# Bos taurus AQP4 Aquaporin-4

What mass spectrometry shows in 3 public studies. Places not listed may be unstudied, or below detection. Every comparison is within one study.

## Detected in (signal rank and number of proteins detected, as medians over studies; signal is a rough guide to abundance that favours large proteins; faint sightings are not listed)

- cerebral cortex [rank 490 of 1200 (1 study)]
- arcuate nucleus [rank 1100 of 4300 (1 study)]

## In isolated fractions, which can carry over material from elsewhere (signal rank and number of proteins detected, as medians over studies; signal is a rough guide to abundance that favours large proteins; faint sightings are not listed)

- rod outer segments, membranes [rank 720 of 2900 (1 study)]